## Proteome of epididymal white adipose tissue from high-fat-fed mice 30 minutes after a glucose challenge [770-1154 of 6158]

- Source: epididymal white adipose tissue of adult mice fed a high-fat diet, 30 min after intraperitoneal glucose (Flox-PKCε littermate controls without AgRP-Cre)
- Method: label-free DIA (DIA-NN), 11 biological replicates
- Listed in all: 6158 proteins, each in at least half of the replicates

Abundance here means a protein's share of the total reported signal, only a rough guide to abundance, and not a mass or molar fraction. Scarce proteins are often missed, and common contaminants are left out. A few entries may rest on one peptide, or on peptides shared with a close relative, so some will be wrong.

| gene | accession | amount (%) | found in |
| --- | --- | --- | --- |
| Lypla1 | P97823 | 0.019 | 11/11 |
| Pon3 | Q62087 | 0.019 | 11/11 |
| C4b | P01029 | 0.019 | 11/11 |
| Hfe | P70387 | 0.019 | 11/11 |
| Gbp9 | Gbp9 | 0.019 | 11/11 |
| Gpi | P06745 | 0.019 | 11/11 |
| Pck1 | Q9Z2V4 | 0.019 | 11/11 |
| Camk1 | Q91YS8 | 0.019 | 11/11 |
| Pgrmc2 | Q80UU9 | 0.019 | 11/11 |
| Sacm1l | Q9EP69 | 0.019 | 11/11 |
| Entpd1 | P55772 | 0.019 | 11/11 |
| Pxdn | Q3UQ28 | 0.019 | 11/11 |
| Gatd3 | Q9D172 | 0.019 | 11/11 |
| Sri | Q6P069 | 0.019 | 11/11 |
| Nsf | P46460 | 0.019 | 11/11 |
| Ermp1 | Q3UVK0 | 0.019 | 11/11 |
| Anp32a | O35381 | 0.019 | 11/11 |
| Dync1li2 | Q6PDL0 | 0.019 | 11/11 |
| Rbm3 | O89086 | 0.019 | 11/11 |
| Gmppa | Q922H4 | 0.019 | 11/11 |
| Uba1 | Q02053 | 0.019 | 11/11 |
| Msra | Q9D6Y7 | 0.019 | 11/11 |
| Isoc1 | Q91V64 | 0.019 | 11/11 |
| Gnas | Gnas | 0.019 | 11/11 |
| Atp6v1b2 | P62814 | 0.018 | 11/11 |
| Rab14 | Q91V41 | 0.018 | 11/11 |
| Rpl23 | P62830 | 0.018 | 11/11 |
| Col5a2 | Q3U962 | 0.018 | 11/11 |
| Rbm14 | Q8C2Q3 | 0.018 | 11/11 |
| Plaat3 | Q8R3U1 | 0.018 | 11/11 |
| Maoa | Q64133 | 0.018 | 11/11 |
| Rpl21 | O09167 | 0.018 | 11/11 |
| Asah1 | Q9WV54 | 0.018 | 11/11 |
| Pnp | P23492 | 0.018 | 11/11 |
| Bcam | Q9R069 | 0.018 | 11/11 |
| Ndufs5 | Q99LY9 | 0.018 | 11/11 |
| Tubb6 | Q922F4 | 0.018 | 11/11 |
| Cdh13 | Q9WTR5 | 0.018 | 11/11 |
| Itih2 | Q61703 | 0.018 | 11/11 |
| Slc25a10 | Q9QZD8 | 0.018 | 11/11 |
| Hnrnpd | Q60668 | 0.018 | 11/11 |
| Ndufs1 | Q91VD9 | 0.018 | 11/11 |
| Clint1 | Q99KN9 | 0.018 | 11/11 |
| Dynll2 | Q9D0M5 | 0.018 | 11/11 |
| Cct3 | P80318 | 0.018 | 11/11 |
| Ufsp2 | Q99K23 | 0.018 | 11/11 |
| Parva | Q9EPC1 | 0.018 | 11/11 |
| Pafah1b1 | P63005 | 0.018 | 11/11 |
| Ndufb6 | Q3UIU2 | 0.018 | 11/11 |
| Gspt1 | Q8R050 | 0.018 | 11/11 |
| Dctn1 | O08788 | 0.018 | 11/11 |
| Gstt2 | Q61133 | 0.018 | 11/11 |
| Rab3gap2 | Q8BMG7 | 0.018 | 11/11 |
| Ldhb | P16125 | 0.018 | 11/11 |
| Stip1 | Q60864 | 0.018 | 11/11 |
| Lmnb1 | P14733 | 0.018 | 11/11 |
| Sfpq | Q8VIJ6 | 0.018 | 11/11 |
| Get4 | Q9D1H7 | 0.018 | 11/11 |
| Plin2 | P43883 | 0.018 | 11/11 |
| Npepl1 | Q6NSR8 | 0.018 | 11/11 |
| Adhfe1 | Q8R0N6 | 0.018 | 11/11 |
| Naalad2 | Q9CZR2 | 0.018 | 11/11 |
| Sqstm1 | Q64337 | 0.018 | 11/11 |
| Necap2 | Q9D1J1 | 0.018 | 11/11 |
| Mapkapk2 | P49138 | 0.017 | 11/11 |
| Ndufa10 | Q99LC3 | 0.017 | 11/11 |
| Rpl14 | Q9CR57 | 0.017 | 11/11 |
| Rpl13 | P47963 | 0.017 | 11/11 |
| Fbln5 | Q9WVH9 | 0.017 | 11/11 |
| Tmod3 | Q9JHJ0 | 0.017 | 11/11 |
| Cct7 | P80313 | 0.017 | 11/11 |
| Rnpep | Q8VCT3 | 0.017 | 11/11 |
| M6pr | P24668 | 0.017 | 11/11 |
| Bag3 | Q9JLV1 | 0.017 | 11/11 |
| Aldoart2 | Aldoart2 | 0.017 | 10/11 |
| Cnpy2 | Q9QXT0 | 0.017 | 11/11 |
| Plpbp | Q9Z2Y8 | 0.017 | 11/11 |
| Hnrnpa1 | P49312 | 0.017 | 11/11 |
| Cfh | P06909 | 0.017 | 11/11 |
| Mtch2 | Q791V5 | 0.017 | 11/11 |
| Mapk1 | P63085 | 0.017 | 11/11 |
| Rpn1 | Q91YQ5 | 0.017 | 11/11 |
| Marcks | P26645 | 0.017 | 11/11 |
| Myo18a | Q9JMH9 | 0.017 | 11/11 |
| Psmb2 | Q9R1P3 | 0.017 | 11/11 |
| Pa2g4 | P50580 | 0.017 | 11/11 |
| Aifm2 | Q8BUE4 | 0.017 | 11/11 |
| Uqcrh | P99028 | 0.017 | 11/11 |
| Hebp1 | Q9R257 | 0.017 | 11/11 |
| Rpe | Q8VEE0 | 0.017 | 11/11 |
| Fbln2 | P37889 | 0.017 | 11/11 |
| Lamtor5 | Q9D1L9 | 0.017 | 11/11 |
| Suclg2 | Q9Z2I8 | 0.017 | 11/11 |
| Rpn2 | Q9DBG6 | 0.017 | 11/11 |
| Uqcrb | Q9D855 | 0.017 | 11/11 |
| Naga | Q9QWR8 | 0.017 | 11/11 |
| Sucla2 | Q9Z2I9 | 0.017 | 11/11 |
| Ranbp1 | P34022 | 0.017 | 11/11 |
| Pdlim1 | O70400 | 0.017 | 11/11 |
| Grhpr | Q91Z53 | 0.017 | 11/11 |
| Syap1 | Q9D5V6 | 0.017 | 11/11 |
| Aox3 | G3X982 | 0.016 | 11/11 |
| Ndufs7 | Q9DC70 | 0.016 | 11/11 |
| Alyref | O08583 | 0.016 | 11/11 |
| Arf6 | P62331 | 0.016 | 11/11 |
| Mcpt4 | P21812 | 0.016 | 11/11 |
| Ces1f | Q91WU0 | 0.016 | 11/11 |
| Eif2a | Q8BJW6 | 0.016 | 11/11 |
| Ndufa2 | Q9CQ75 | 0.016 | 11/11 |
| Hpcal1 | P62748 | 0.016 | 11/11 |
| Psma5 | Q9Z2U1 | 0.016 | 11/11 |
| Pcca | Q91ZA3 | 0.016 | 11/11 |
| Lmnb2 | P21619 | 0.016 | 11/11 |
| Upf1 | Q9EPU0 | 0.016 | 11/11 |
| Serpinb9 | Serpinb9 | 0.016 | 11/11 |
| Tmem120a | Q8C1E7 | 0.016 | 11/11 |
| Cct4 | P80315 | 0.016 | 11/11 |
| Parp3 | Q3ULW8 | 0.016 | 11/11 |
| Ube2k | P61087 | 0.016 | 11/11 |
| Ap2m1 | P84091 | 0.016 | 11/11 |
| Rpl6 | P47911 | 0.016 | 11/11 |
| Dcakd | Q8BHC4 | 0.016 | 11/11 |
| Gars1 | Q9CZD3 | 0.016 | 11/11 |
| Bsg | P18572 | 0.016 | 11/11 |
| Sptb | P15508 | 0.016 | 11/11 |
| Spcs2 | Q9CYN2 | 0.016 | 11/11 |
| Rpl17 | Q9CPR4 | 0.016 | 11/11 |
| Rbbp7 | Q60973 | 0.016 | 11/11 |
| Ap2a2 | P17427 | 0.016 | 11/11 |
| Atp5mk | Q78IK2 | 0.016 | 11/11 |
| Exoc1 | Q8R3S6 | 0.016 | 11/11 |
| Rpl5 | P47962 | 0.016 | 11/11 |
| Mapre1 | Q61166 | 0.016 | 11/11 |
| Zfp831 | Zfp831 | 0.016 | 7/11 |
| Cisd1 | Q91WS0 | 0.016 | 11/11 |
| H2ac21 | Q64522 | 0.016 | 11/11 |
| Sumf1 | Q8R0F3 | 0.016 | 11/11 |
| Steap4 | Q923B6 | 0.016 | 11/11 |
| Cfl2 | P45591 | 0.016 | 11/11 |
| Dynlrb1 | P62627 | 0.016 | 11/11 |
| Ndrg2 | Q9QYG0 | 0.016 | 11/11 |
| Myh11 | O08638 | 0.016 | 11/11 |
| Tapbp | Q9R233 | 0.016 | 11/11 |
| Spta1 | P08032 | 0.016 | 11/11 |
| Pdlim5 | Q8CI51 | 0.016 | 11/11 |
| Acp5 | Q05117 | 0.016 | 11/11 |
| Mme | Q61391 | 0.016 | 11/11 |
| Col4a2 | P08122 | 0.016 | 11/11 |
| Ppa2 | Q91VM9 | 0.016 | 11/11 |
| Srm | Q64674 | 0.016 | 11/11 |
| Psmb7 | P70195 | 0.015 | 11/11 |
| Bcat2 | O35855 | 0.015 | 11/11 |
| Palld | Q9ET54 | 0.015 | 11/11 |
| Myof | Q69ZN7 | 0.015 | 11/11 |
| Ola1 | Q9CZ30 | 0.015 | 11/11 |
| Rpl18 | P35980 | 0.015 | 11/11 |
| Btf3l4 | Q9CQH7 | 0.015 | 11/11 |
| Serpina1e | Q00898 | 0.015 | 11/11 |
| Hspa4 | Q61316 | 0.015 | 11/11 |
| Hmgb2 | P30681 | 0.015 | 11/11 |
| Ndufa13 | Q9ERS2 | 0.015 | 11/11 |
| Dnajb11 | Q99KV1 | 0.015 | 11/11 |
| Samm50 | Q8BGH2 | 0.015 | 11/11 |
| Naca | Naca | 0.015 | 11/11 |
| Rpl19 | P84099 | 0.015 | 11/11 |
| Srsf1 | Q6PDM2 | 0.015 | 11/11 |
| Rap1b | Q99JI6 | 0.015 | 11/11 |
| Ivd | Q9JHI5 | 0.015 | 11/11 |
| Gphn | Q8BUV3 | 0.015 | 11/11 |
| Septin8 | Q8CHH9 | 0.015 | 11/11 |
| Arl6ip5 | Q8R5J9 | 0.015 | 11/11 |
| Snx6 | Q6P8X1 | 0.015 | 11/11 |
| Thbs1 | P35441 | 0.015 | 11/11 |
| Pura | P42669 | 0.015 | 11/11 |
| Igkv10-96 | Igkv10-96 | 0.015 | 11/11 |
| Anxa11 | P97384 | 0.015 | 11/11 |
| Gnai1 | B2RSH2 | 0.015 | 11/11 |
| Eif3h | Q91WK2 | 0.015 | 11/11 |
| Tppp3 | Q9CRB6 | 0.015 | 11/11 |
| Pepd | Q11136 | 0.015 | 11/11 |
| Gpx4 | O70325 | 0.015 | 11/11 |
| Pabpc1 | P29341 | 0.015 | 11/11 |
| Hs1bp3 | Q3TC93 | 0.015 | 11/11 |
| Pcbd1 | P61458 | 0.015 | 11/11 |
| Sec13 | Q9D1M0 | 0.015 | 11/11 |
| Hacd2 | Q9D3B1 | 0.015 | 11/11 |
| Aacs | Q9D2R0 | 0.015 | 11/11 |
| Rps17 | P63276 | 0.015 | 11/11 |
| Hint2 | Q9D0S9 | 0.015 | 11/11 |
| Gnaq | P21279 | 0.015 | 11/11 |
| Scpep1 | Q920A5 | 0.015 | 11/11 |
| Ndufc2 | Q9CQ54 | 0.015 | 11/11 |
| Ehhadh | Q9DBM2 | 0.015 | 11/11 |
| Ndufa5 | Q9CPP6 | 0.015 | 11/11 |
| Bag6 | Q9Z1R2 | 0.015 | 11/11 |
| Syncrip | Q7TMK9 | 0.015 | 11/11 |
| Lpl | P11152 | 0.015 | 11/11 |
| 2210016F16Rik | 2210016F16Rik | 0.015 | 11/11 |
| Eif2s2 | Q99L45 | 0.015 | 11/11 |
| Pcbp2 | Q61990 | 0.015 | 11/11 |
| Nit1 | Q8VDK1 | 0.015 | 11/11 |
| Ppic | P30412 | 0.015 | 11/11 |
| Lamtor3 | O88653 | 0.015 | 11/11 |
| Hnrnpf | Q9Z2X1 | 0.015 | 11/11 |
| Stub1 | Q9WUD1 | 0.014 | 11/11 |
| Cpped1 | Q8BFS6 | 0.014 | 11/11 |
| Col5a1 | O88207 | 0.014 | 11/11 |
| Ighg3 | Ighg3 | 0.014 | 11/11 |
| Psmf1 | Q8BHL8 | 0.014 | 11/11 |
| Yipf5 | Q9EQQ2 | 0.014 | 11/11 |
| Tmed4 | Q8R1V4 | 0.014 | 11/11 |
| Itih5 | Q8BJD1 | 0.014 | 11/11 |
| Snx5 | Q9D8U8 | 0.014 | 11/11 |
| Rtcb | Q99LF4 | 0.014 | 11/11 |
| Oplah | Q8K010 | 0.014 | 11/11 |
| Mpst | Q99J99 | 0.014 | 11/11 |
| Gorasp2 | Q99JX3 | 0.014 | 11/11 |
| Hagh | Q99KB8 | 0.014 | 11/11 |
| Serpinb1a | Q9D154 | 0.014 | 11/11 |
| Ndufb10 | Q9DCS9 | 0.014 | 11/11 |
| Hexa | P29416 | 0.014 | 11/11 |
| Elob | P62869 | 0.014 | 11/11 |
| Pfdn5 | Q9WU28 | 0.014 | 11/11 |
| Coasy | Q9DBL7 | 0.014 | 11/11 |
| Npepps | Q11011 | 0.014 | 11/11 |
| Scarb2 | O35114 | 0.014 | 11/11 |
| Lpin1 | Q91ZP3 | 0.014 | 11/11 |
| Pkp2 | Q9CQ73 | 0.014 | 11/11 |
| Scd2 | P13011 | 0.014 | 11/11 |
| Sec31a | Q3UPL0 | 0.014 | 11/11 |
| Sfxn3 | Q91V61 | 0.014 | 11/11 |
| Rcn3 | Q8BH97 | 0.014 | 11/11 |
| Ctsh | P49935 | 0.014 | 11/11 |
| Dnaja2 | Q9QYJ0 | 0.014 | 11/11 |
| Stom | P54116 | 0.014 | 11/11 |
| Pitrm1 | Q8K411 | 0.014 | 11/11 |
| Sgcd | P82347 | 0.014 | 11/11 |
| Oat | P29758 | 0.014 | 11/11 |
| Serpina6 | Q06770 | 0.014 | 11/11 |
| Aldh9a1 | Q9JLJ2 | 0.014 | 11/11 |
| Acss2 | Q9QXG4 | 0.014 | 11/11 |
| Sgce | O70258 | 0.014 | 11/11 |
| Sult1a1 | P52840 | 0.014 | 11/11 |
| Get3 | O54984 | 0.014 | 11/11 |
| Kpna3 | O35344 | 0.014 | 11/11 |
| Rcn1 | Q05186 | 0.014 | 11/11 |
| Apoc3 | P33622 | 0.014 | 11/11 |
| Impa1 | O55023 | 0.014 | 11/11 |
| Psmc5 | P62196 | 0.014 | 11/11 |
| Pcmt1 | P23506 | 0.014 | 11/11 |
| Mecr | Q9DCS3 | 0.014 | 11/11 |
| Atp6v0d1 | P51863 | 0.014 | 11/11 |
| Hdlbp | Q8VDJ3 | 0.014 | 11/11 |
| Lamp1 | P11438 | 0.014 | 11/11 |
| Ppt1 | O88531 | 0.014 | 11/11 |
| Fkbp3 | Q62446 | 0.014 | 11/11 |
| Cbr2 | P08074 | 0.014 | 11/11 |
| Slc25a11 | Q9CR62 | 0.014 | 11/11 |
| Gltp | Q9JL62 | 0.014 | 11/11 |
| Napg | Q9CWZ7 | 0.014 | 11/11 |
| Dhrs4 | Q99LB2 | 0.014 | 11/11 |
| Fkbp4 | P30416 | 0.014 | 11/11 |
| Fbl | P35550 | 0.014 | 11/11 |
| Rrbp1 | Q99PL5 | 0.014 | 11/11 |
| Lyplal1 | Q3UFF7 | 0.014 | 11/11 |
| Niban2 | Q8R1F1 | 0.014 | 11/11 |
| Letm1 | Q9Z2I0 | 0.014 | 11/11 |
| Naxd | Q9CZ42 | 0.014 | 11/11 |
| Pir | Q9D711 | 0.014 | 11/11 |
| Bckdha | P50136 | 0.014 | 11/11 |
| Stx18 | Q8VDS8 | 0.014 | 11/11 |
| Urod | P70697 | 0.014 | 11/11 |
| Chchd6 | Q91VN4 | 0.014 | 11/11 |
| Copb1 | Q9JIF7 | 0.014 | 11/11 |
| Glb1 | P23780 | 0.014 | 11/11 |
| Rpl18a | P62717 | 0.013 | 11/11 |
| Ndufv3 | Q8BK30 | 0.013 | 11/11 |
| Xpnpep1 | Q6P1B1 | 0.013 | 11/11 |
| Rmdn3 | Q3UJU9 | 0.013 | 11/11 |
| Psmc6 | P62334 | 0.013 | 11/11 |
| Actr1b | Q8R5C5 | 0.013 | 11/11 |
| Creld1 | Q91XD7 | 0.013 | 11/11 |
| Acy3 | Q91XE4 | 0.013 | 11/11 |
| Atp6v1d | P57746 | 0.013 | 11/11 |
| Tubb2a | Q7TMM9 | 0.013 | 11/11 |
| Lims1 | Q99JW4 | 0.013 | 11/11 |
| Stt3a | P46978 | 0.013 | 11/11 |
| Kng2 | Kng2 | 0.013 | 11/11 |
| Ipo5 | Q8BKC5 | 0.013 | 11/11 |
| Dnm2 | P39054 | 0.013 | 11/11 |
| Lclat1 | Q3UN02 | 0.013 | 11/11 |
| Ppp2ca | P63330 | 0.013 | 11/11 |
| Ahcy | P50247 | 0.013 | 11/11 |
| St6galnac1 | Q9QZ39 | 0.013 | 11/11 |
| Psmb8 | P28063 | 0.013 | 11/11 |
| Pmpcb | Q9CXT8 | 0.013 | 11/11 |
| Kif13b | Kif13b | 0.013 | 11/11 |
| Eepd1 | Q3TGW2 | 0.013 | 11/11 |
| Plec | Q9QXS1 | 0.013 | 11/11 |
| Uggt1 | Q6P5E4 | 0.013 | 11/11 |
| Txndc5 | Q91W90 | 0.013 | 11/11 |
| Nudcd2 | Q9CQ48 | 0.013 | 11/11 |
| Nans | Q99J77 | 0.013 | 11/11 |
| Trip12 | G5E870 | 0.013 | 11/11 |
| Auh | Q9JLZ3 | 0.013 | 11/11 |
| Rhoa | Q9QUI0 | 0.013 | 11/11 |
| Duox2 | Duox2 | 0.013 | 11/11 |
| Cluh | Q5SW19 | 0.013 | 11/11 |
| Usp9x | P70398 | 0.013 | 11/11 |
| Emc8 | O70378 | 0.013 | 11/11 |
| Nutf2 | P61971 | 0.013 | 11/11 |
| Loxl1 | P97873 | 0.013 | 11/11 |
| Cops4 | O88544 | 0.013 | 11/11 |
| Cyp2e1 | Q05421 | 0.013 | 11/11 |
| Map4 | P27546 | 0.013 | 11/11 |
| Lgals7 | O54974 | 0.013 | 11/11 |
| Atp6v0a1 | Q9Z1G4 | 0.013 | 11/11 |
| Tomm20 | Q9DCC8 | 0.013 | 11/11 |
| Psmd11 | Q8BG32 | 0.013 | 11/11 |
| Stx12 | Q9ER00 | 0.013 | 11/11 |
| Slc25a35 | Q5SWT3 | 0.013 | 11/11 |
| Nudt21 | Q9CQF3 | 0.013 | 11/11 |
| Eif3e | P60229 | 0.013 | 11/11 |
| Hcls1 | P49710 | 0.013 | 11/11 |
| Fech | P22315 | 0.013 | 11/11 |
| Tor3a | Q9ER38 | 0.013 | 11/11 |
| Hnrnpc | Q9Z204 | 0.013 | 11/11 |
| Arl8b | Q9CQW2 | 0.013 | 11/11 |
| Arpc1b | Q9WV32 | 0.013 | 11/11 |
| Septin11 | Q8C1B7 | 0.013 | 11/11 |
| Rprd1b | Q9CSU0 | 0.013 | 11/11 |
| Nagk | Q9QZ08 | 0.013 | 11/11 |
| Col4a3 | Q9QZS0 | 0.013 | 8/11 |
| Ndufv2 | Q9D6J6 | 0.013 | 11/11 |
| Ube2i | P63280 | 0.013 | 11/11 |
| Pip4k2a | O70172 | 0.013 | 11/11 |
| Mrc2 | Q64449 | 0.013 | 11/11 |
| Eif3d | O70194 | 0.013 | 11/11 |
| Tmed5 | Q9CXE7 | 0.013 | 11/11 |
| Cyp2d22 | Cyp2d22 | 0.012 | 11/11 |
| Ppid | Q9CR16 | 0.012 | 11/11 |
| Nln | Q91YP2 | 0.012 | 11/11 |
| Ndufs4 | Q9CXZ1 | 0.012 | 11/11 |
| Ezr | P26040 | 0.012 | 11/11 |
| Rpl24 | Q8BP67 | 0.012 | 11/11 |
| Mtx2 | O88441 | 0.012 | 11/11 |
| Afdn | Q9QZQ1 | 0.012 | 11/11 |
| Cdh5 | P55284 | 0.012 | 11/11 |
| Cr1l | Q64735 | 0.012 | 11/11 |
| Tmed2 | Q9R0Q3 | 0.012 | 11/11 |
| Atp1b3 | P97370 | 0.012 | 11/11 |
| Zyx | Q62523 | 0.012 | 11/11 |
| Rer1 | Q9CQU3 | 0.012 | 11/11 |
| Ppp5c | Q60676 | 0.012 | 11/11 |
| Dync1i2 | O88487 | 0.012 | 11/11 |
| Fmo1 | P50285 | 0.012 | 11/11 |
| Palmd | Q9JHU2 | 0.012 | 11/11 |
| Hspb6 | Q5EBG6 | 0.012 | 11/11 |
| Csde1 | Q91W50 | 0.012 | 11/11 |
| Tm9sf3 | Q9ET30 | 0.012 | 11/11 |
| Vps41 | Q5KU39 | 0.012 | 11/11 |
| Cct5 | P80316 | 0.012 | 11/11 |
| Cct6a | P80317 | 0.012 | 11/11 |
| Gart | Q64737 | 0.012 | 11/11 |
| Chmp2a | Q9DB34 | 0.012 | 11/11 |
| Htt | P42859 | 0.012 | 11/11 |
| Hdhd2 | Q3UGR5 | 0.012 | 11/11 |
| Mthfd1 | Q922D8 | 0.012 | 11/11 |
| Acin1 | Q9JIX8 | 0.012 | 11/11 |
| Csnk2a2 | O54833 | 0.012 | 11/11 |
| Mon1a | Q6PDG8 | 0.012 | 11/11 |
| Snu13 | Q9D0T1 | 0.012 | 11/11 |
| Hnrnpm | Q9D0E1 | 0.012 | 11/11 |
| Hdgf | P51859 | 0.012 | 11/11 |
| Nudt7 | Q99P30 | 0.012 | 11/11 |
| Tbl2 | Q9R099 | 0.012 | 11/11 |
| Adh5 | P28474 | 0.012 | 11/11 |
| Eif4e | P63073 | 0.012 | 11/11 |
| Gstk1 | Q9DCM2 | 0.012 | 11/11 |
| Ly6c1 | P0CW02 | 0.012 | 11/11 |
| Tnpo1 | Q8BFY9 | 0.012 | 11/11 |
| Uchl5 | Q9WUP7 | 0.012 | 11/11 |
| Mrps14 | Q9CR88 | 0.012 | 11/11 |
| Srsf7 | Q8BL97 | 0.012 | 11/11 |
| Ppm1a | P49443 | 0.012 | 11/11 |